== Gem GTP-binding protein GEM in Mus musculus ==

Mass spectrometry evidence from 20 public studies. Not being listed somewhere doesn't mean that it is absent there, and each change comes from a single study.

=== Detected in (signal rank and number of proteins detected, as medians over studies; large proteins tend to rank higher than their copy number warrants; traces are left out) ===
- natural killer cells: no. 1200 of 4600 (2 studies, 630 to 1700)
- cytotoxic T cells: no. 3300 of 6700 (4 studies, 2600 to 3700)
- CD8+ T cells: no. 3900 of 7700 (1 study)
- Th2 cells: no. 3800 of 7200 (1 study)
- MH22a cells: no. 3600 of 6300 (1 study)
- T cells: no. 4600 of 7400 (1 study)
- podocytes: no. 4900 of 7400 (1 study)
- thoracic aorta: no. 5300 of 7900 (1 study)

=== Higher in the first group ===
- Myc knockout vs control — splenic follicular B cells from mice, sorted and activated in culture with anti-IgM and IL-4 for 24 h — 3.2-fold (n=3)
- anti-CD40 (40 h) vs naive — B cells purified from lymph nodes of adult C57BL/6 mice — quantified only in CD40 (n=3)
- anti-CD40 + IL-4 (40 h) vs naive — B cells purified from lymph nodes of adult C57BL/6 mice — quantified only in CD40 + IL-4 (n=3)
- Compound 27 Elovl1 inhibitor (5 days) vs vehicle — cytoplasmic fraction of bone marrow cells from INR leukemic mice co-cultured with bone marrow endothelial cells — 1.8-fold (n=3)
- Icam1 knockout vs control sgRNA, 24 h CD3 stimulation — CD8 T cells from OT-I/Cas9 mice, expanded in culture and re-stimulated with CD3 antibody — 2.3-fold (n=3)
- Dot1l knockout vs wild type — mouse CD8 T cells activated and expanded in culture for 8 days — 3.3-fold (n=4)
- CD3/CD28 stimulation for 48 h vs not stimulated, Foxk1 knockout — CD8+ T cells from wild-type mice — quantified only in KO 48 h (n=4)
- 4.5 h anti-CD3 restimulation vs IL-2 only, wild type — in vitro activated cytotoxic T lymphocytes from mouse, maintained in IL-2 — 2.1-fold (n=4)
- 4.5 h anti-CD3 restimulation vs IL-2 only, Usp30 knockout — in vitro activated cytotoxic T lymphocytes from mouse, maintained in IL-2 — 3.5-fold (n=4)
- TCR restimulation (4 h) vs unstimulated — cytotoxic CD8+ T cells (CTL) generated in culture from P14 TCR-transgenic mouse lymphocytes — 4.9-fold (n=3)
- anti-CD3 restimulation (4.5 h) vs IL-2 maintained unstimulated, both untreated — mouse cytotoxic T lymphocytes (CD8+ effector T cells) expanded in culture — 3-fold (n=4)
- oxaliplatin (25 uM, 48 h) vs vehicle — cultured dorsal root ganglion explants of adult wild-type mice — 1.6-fold (n=4)
- hypoxia vs normoxia, wild type — murine T cells — 2.4-fold (n=4)

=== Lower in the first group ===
- FOXK1 overexpression vs empty vector, both activated with CD3/CD28 for 24 h — primary CD4+ T cells from mice transduced with a Foxk1 vector vs primary CD4+ T cells from mice transduced with an empty vector — 2-fold (n=4)
- FOXK1 overexpression vs empty vector, both activated with CD3/CD28 for 48 h — primary CD4+ T cells from mice transduced with a Foxk1 vector vs primary CD4+ T cells from mice transduced with an empty vector — 3.2-fold (n=4)
- Usp30 knockout vs wild type, IL-2 maintained — in vitro activated cytotoxic T lymphocytes from mouse, maintained in IL-2 — 2-fold (n=4)
- Usp30 knockout vs wild type, both restimulated with anti-CD3 for 4.5 h plus cycloheximide — in vitro activated cytotoxic T lymphocytes from mouse, maintained in IL-2 — 1.6-fold (n=4)
- cycloheximide vs none, during 4.5 h anti-CD3 restimulation, wild type — in vitro activated cytotoxic T lymphocytes from mouse, maintained in IL-2 — 3.7-fold (n=4)
- cycloheximide vs none, during 4.5 h anti-CD3 restimulation, Usp30 knockout — in vitro activated cytotoxic T lymphocytes from mouse, maintained in IL-2 — 5-fold (n=4)
- tirapazamine-resistant subline (kept in 5 µM tirapazamine) vs parental line — mouse MH22a hepatoma cells — 1.5-fold (n=3)

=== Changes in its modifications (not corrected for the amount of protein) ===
- S288 phosphorylation (P55041): insulin stimulation vs no insulin, both untreated — 3T3-L1 adipocytes differentiated in culture from fibroblasts — 1.9-fold lower (n=4)